Left ventricle of sedentary rats with supravalvar aortic stenosis compared with sham-operated rats

Supravalvar aortic stenosis was created surgically in Wistar rats by narrowing the ascending aorta. This imposes chronic pressure overload and drives left ventricular hypertrophy and, later, dysfunction. Left ventricular tissue from sedentary stenosis rats was compared with tissue from sedentary sham-operated controls using label-free LC-MS/MS.

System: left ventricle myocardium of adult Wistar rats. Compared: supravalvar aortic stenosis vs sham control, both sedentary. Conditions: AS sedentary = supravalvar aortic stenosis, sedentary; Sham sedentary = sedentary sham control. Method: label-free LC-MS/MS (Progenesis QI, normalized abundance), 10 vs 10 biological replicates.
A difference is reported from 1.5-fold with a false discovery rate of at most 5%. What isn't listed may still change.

Of 230 proteins compared, 32 were higher and 21 lower in “AS sedentary” than in “Sham sedentary”.

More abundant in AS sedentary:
* Tgm2  8.5x, 9/10 agree
* Stx6  6.2x, 10/10 agree
* Hspa1l  4.8x, 9/10 agree
* D3ZZD5 – DUF4205 domain-containing protein  4.5x, 9/10 agree
* Gpi  4.3x, 9/10 agree
* Nme2  4x, 9/10 agree
* Fhl1  3.4x, 10/10 agree
* Vim  3x, 10/10 agree
* Tpm1  2.8x, 9/10 agree
* Maoa  2.8x, 10/10 agree
* Crip2  2.8x, 10/10 agree
* A0A0G2K3D3 – Uncharacterized protein  2.5x, 9/10 agree
* A0A0G2JUV9 – 60S ribosomal protein L36  2.4x, 8/10 agree
* Nme1  2.4x, 9/10 agree
* Katnal2  2.4x, 10/10 agree
* M0R660 – Glyceraldehyde-3-phosphate dehydrogenase  2.4x, 9/10 agree
* Pgam1  2.3x, 10/10 agree
* Prdx6  2.2x, 10/10 agree
* Sod1  2.2x, 10/10 agree
* Pgm1  2x, 10/10 agree
* Pfn1  2x, 10/10 agree
* Idh1  2x, 10/10 agree
* Hprt1  2x, 9/10 agree
* Hspb6  1.9x, 10/10 agree
* Oxct1  1.9x, 10/10 agree
* Anxa5  1.8x, 10/10 agree
* Hspa5  1.7x, 9/10 agree
* Cryab  1.7x, 9/10 agree
* Park7  1.7x, 10/10 agree
* Pygm  1.6x, 9/10 agree
* Hspb1  1.6x, 10/10 agree
* Pklr  1.5x, 10/10 agree

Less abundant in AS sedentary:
* Myo1b  5.1x, 9/10 agree
* Rab11fip1  3x, 9/10 agree
* Sucla2  2.9x, 10/10 agree
* Cyc1  2.9x, 8/10 agree
* A1i3  2.6x, 9/10 agree
* Acot2  2.3x, 10/10 agree
* A0A0G2JX41 – 60S ribosomal protein L9  2.2x, 10/10 agree
* Hadhb  2.2x, 10/10 agree
* Hadha  2.1x, 10/10 agree
* Slc25a4  2.1x, 10/10 agree
* Actr3  1.9x, 10/10 agree
* Hadh  1.8x, 10/10 agree
* Uba52/Ubb/Ubc  1.7x, 10/10 agree
* Atp5pd  1.7x, 10/10 agree
* Washc2  1.6x, 10/10 agree
* Atp5mk  1.6x, 10/10 agree
* Tuba8  1.6x, 8/10 agree
* Acads  1.6x, 10/10 agree
* F1LUI2 – Gp_dh_C domain-containing protein  1.6x, 10/10 agree
* Ndufb5  1.5x, 10/10 agree
* Atp5po  1.5x, 10/10 agree

Stenosis hearts show more glycolytic enzymes (Gpi, Pgam1, Pgm1, GAPDH) and antioxidant or stress proteins (Sod1, Prdx6, Park7, Hspb6). They show less of the fatty acid beta-oxidation enzymes Hadha, Hadhb, Hadh and Acads, consistent with the shift from fat to glucose use seen in pressure-overloaded myocardium. Increases in vimentin, laminin gamma-2 and FHL1 fit hypertrophic and fibrotic remodelling, and may partly reflect changes in the mix of cell types.